MPHOSPH9, M-phase phosphoprotein 9, Homo sapiens

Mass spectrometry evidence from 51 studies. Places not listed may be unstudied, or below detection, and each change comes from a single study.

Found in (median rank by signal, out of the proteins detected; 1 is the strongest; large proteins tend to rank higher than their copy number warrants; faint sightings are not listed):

interventricular septum: no. 1700 of 5400 (1 study)
HEK293 Flp-In cells: no. 2600 of 8400 (1 study)
testis: no. 1300 of 2000 (1 study)
skeletal muscle: no. 2500 of 5100 (1 study)
T2 cells: no. 2600 of 4700 (1 study)
HMy2.C1R cells: no. 3900 of 7700 (1 study)
Jurkat cells: no. 4000 of 7700 (1 study)
Hs 578T cells: no. 3400 of 5500 (1 study)
WM239A cells: no. 3900 of 7100 (1 study)
HEK293T cells: no. 3900 of 5800 (3 studies, 2000 to 4000)
MDA-MB-231 cells: no. 4300 of 6400 (1 study)
HEK293 cells: no. 5600 of 9800 (2 studies, 4800 to 6300)
Huh7 cells: no. 6000 of 11000 (1 study)
U2OS cells: no. 5600 of 8000 (1 study)

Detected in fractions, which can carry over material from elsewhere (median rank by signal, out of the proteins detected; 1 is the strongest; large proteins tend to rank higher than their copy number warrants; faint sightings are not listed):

KE-37 cells, centrosomes: no. 750 of 3000 (1 study)

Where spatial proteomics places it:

centrosome: HEK293 cells
cytosol, including cytoskeleton: U251 cells

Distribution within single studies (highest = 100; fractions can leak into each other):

fractions of HEK293T cells: SEC61b-positive ER membrane vesicles 100, microsomes 52, whole 24

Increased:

MG132 (from 2 h after infection) vs no MG132, in vaccinia virus infection at 12 h — human HFFF-TERT fibroblasts — 1.4-fold (n=3)
large cell neuroendocrine carcinoma vs adenocarcinoma — early-stage non-small cell lung cancer tumours — 1.6-fold (n=10)

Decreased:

embryoid body differentiation vs undifferentiated stem cells — embryoid bodies differentiated from human HS980 embryonic stem cells vs human HS980 embryonic stem cells — 3.6-fold (n=3)
MFN2 knockout vs wild type — human HEK293 cells — 1.8-fold (n=5)
hypoxia (1% O2, 1 week) vs normoxia (21% O2) — human HEK293 wild-type cells — quantified only in Normoxia (n=3)
chronic heat stress 39 °C for 4 days vs 37 °C, Hsp90β knockout — human HEK293T cells — 1.5-fold (n=3)
day 4 vs day 0 of neuronal differentiation — H9 human embryonic stem cells differentiating into induced neurons by NGN2 induction — 1.5-fold (n=2)
day 6 vs day 0 of neuronal differentiation — H9 human embryonic stem cells differentiating into induced neurons by NGN2 induction — 1.4-fold (n=2)
day 8 vs day 0 of neuronal differentiation — H9 human embryonic stem cells differentiating into induced neurons by NGN2 induction — 1.3-fold (n=2)
day 10 vs day 0 of neuronal differentiation — H9 human embryonic stem cells differentiating into induced neurons by NGN2 induction — 1.7-fold (n=2)
day 12 vs day 0 of neuronal differentiation — H9 human embryonic stem cells differentiating into induced neurons by NGN2 induction — 1.6-fold (n=2)
day 7 of neuronal induction vs undifferentiated iPSCs — human iPSC-derived cells carrying doxycycline-inducible NGN2, cultured feeder-free — quantified only in iPSC (n=3)
day 14 of neuronal induction vs undifferentiated iPSCs — human iPSC-derived cells carrying doxycycline-inducible NGN2, cultured feeder-free — quantified only in iPSC (n=3)
day 14 of neuronal differentiation vs undifferentiated iPSCs — human KOLF2.1J iPSCs differentiated into neurons in culture — 2.2-fold (n=5)
day 4 of differentiation vs day 0 iPSCs — human Ff-I01 iPSCs differentiated into hepatocyte-like cells in 2D culture — 1.9-fold (n=2)
day 13 of differentiation vs day 0 iPSCs — human Ff-I01 iPSCs differentiated into hepatocyte-like cells in 2D culture — 2.6-fold (n=3)
day 17 of differentiation vs day 0 iPSCs — human Ff-I01 iPSCs differentiated into hepatocyte-like cells in 2D culture — 5.9-fold (n=2)
day 21 of differentiation vs day 0 iPSCs — human Ff-I01 iPSCs differentiated into hepatocyte-like cells in 2D culture — 5.5-fold (n=3)
compound T (48 h) vs DMSO — human LNCaP cells — 1.8-fold (n=3)
palbociclib (7 days) vs DMSO, in serum-containing medium — human MDA-MB-231 breast cancer cells — 2.1-fold (n=2)
palbociclib (7 days) vs DMSO, serum-free medium for the last 24 h — human MDA-MB-231 breast cancer cells — 1.9-fold (n=3)
RMC-7977 (168 h) vs DMSO — human PANC-1 pancreatic cancer cells — 1.9-fold (n=3)
EZH2 inhibitor vs DMSO — human SU-DHL-6 diffuse large B cell lymphoma cells — 4.2-fold (n=4)
hypoxia vs normoxia, both at pH 6.4 — human SW1222 colorectal cancer cells — 2.7-fold (n=3)
acidic pH 6.4 vs pH 7.4, both in hypoxia — human SW1222 colorectal cancer cells — 1.7-fold (n=3)

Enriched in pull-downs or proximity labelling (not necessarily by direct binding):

PLK1-3HA pull-down vs control pull-down — anti-HA pull-downs from human cultured cells arrested in mitosis with nocodazole and treated with BI-2536 — 7.5-fold (n=6)
PIH1D1 BioID vs EGFP BioID, with FBS — streptavidin pull-downs of BioID-labelled proteins from human Flp-In T-REx 293 cells — 3-fold (n=3)
TurboID-SCAPER pull-down vs untagged cells, both with combretastatin A4 — streptavidin pull-downs of biotinylated proteins from human Flp-In T-REx HEK293 cells — 2.8-fold (n=2)
EGFP-MAST1 truncation mast27 pull-down vs EGFP alone — GFP-Trap pull-downs from human HEK293 cells overexpressing EGFP-tagged constructs — 17-fold (n=3)
EGFP-MAST1 truncation mast116 pull-down vs EGFP alone — GFP-Trap pull-downs from human HEK293 cells overexpressing EGFP-tagged constructs — 22-fold (n=3)
EGFP-MAST1 truncation mast168 pull-down vs EGFP alone — GFP-Trap pull-downs from human HEK293 cells overexpressing EGFP-tagged constructs — 16-fold (n=3)
HA-miniTurboID-DPP9 S730A pull-down vs cells without bait, both with thapsigargin — streptavidin pull-downs of biotinylated proteins from human HEK293 DPP9 knockout Flp-In T-REx cells — quantified only in mTB-DPP9 S730A bait (n=2)
BirA*-LSD1 pull-down vs BirA*-NLS — streptavidin pull-downs from human HEK293T cells transiently expressing BirA* fusion proteins — quantified only in LSD1 bait (n=3)
BirA*-PHF21A pull-down vs BirA*-NLS — streptavidin pull-downs from human HEK293T cells transiently expressing BirA* fusion proteins — quantified only in PHF21A bait (n=3)
BioID-Myc-EYA4 pull-down vs BioID-Myc alone — streptavidin pull-downs of biotinylated proteins from human HEK293T cells expressing BioID-Myc constructs — 4.9-fold (n=4)
VPS72 antibody IP vs GFP antibody IP — native mononucleosome chromatin immunoprecipitates from human HEK293T cells — 30-fold (n=2)
N3pSof probe (100 µM) vs DMSO — probe-labelled protein enrichments from human HEK293T cells — quantified only in N3pSof 100 µM (n=4)

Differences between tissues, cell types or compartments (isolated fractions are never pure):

microsomes vs cell lysate — human HEK293T cells expressing cleavable epitope-tagged SEC61b — 2.1-fold higher (n=3)

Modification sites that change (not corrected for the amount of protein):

S516 phosphorylation (Q99550): 10% serum (10 min) vs untreated — human BT-474 cells — 52-fold higher (n=4)
S874 phosphorylation (Q99550): 10% serum (10 min) vs untreated — human cardiac myocytes (HCM) in culture — 6.3-fold lower (n=4)
S874 phosphorylation (Q99550): SCF (30 min) vs untreated — human skin-derived mast cells cultured from skin — 1.8-fold lower (n=3)
S874 phosphorylation (Q99550): SCF (30 min) vs untreated — human skin-derived mast cells cultured from foreskin tissue — 1.8-fold lower (n=3)
S937 phosphorylation (Q99550): vvDD-IL2 vaccinia virus infection vs mock — human PANC-1 pancreatic carcinoma cells — 1.8-fold lower (n=4)
S937 phosphorylation (Q99550): copanlisib plus subasumstat (24 h) vs vehicle control (24 h) — human pancreatic ductal adenocarcinoma cells — 2.7-fold lower (n=3)
S937 phosphorylation (Q99550): 4 days vs 0 min of differentiation — human pluripotent stem cells differentiating into cerebral organoids — 1.5-fold lower (n=4)
S937 phosphorylation (Q99550): 8 days vs 0 min of differentiation — human pluripotent stem cells differentiating into cerebral organoids — 1.9-fold lower (n=4)
S951 phosphorylation (Q99550): 30 min anti-IgM stimulation vs unstimulated, both with DMSO solvent — human BL-2 Burkitt lymphoma cells — 3.4-fold higher (n=2)
S984 phosphorylation (Q99550): 30 min anti-IgM stimulation vs unstimulated, both with DMSO solvent — human BL-2 Burkitt lymphoma cells — 1.4-fold lower (n=2)
S984 phosphorylation (Q99550): vvDD-IL2 vaccinia virus infection vs mock — human PANC-1 pancreatic carcinoma cells — 1.5-fold lower (n=4)
S994 phosphorylation (Q99550): MRTX1257 (24 h) vs DMSO — human MIA PaCa-2 pancreatic cancer cells — 1.8-fold lower (n=4)
S994 phosphorylation (Q99550): vvDD-IL2 vaccinia virus infection vs mock — human PANC-1 pancreatic carcinoma cells — 1.4-fold lower (n=4)
Y983 phosphorylation (Q99550): 10% serum (10 min) vs untreated — human DLD-1 cells — 2-fold lower (n=4)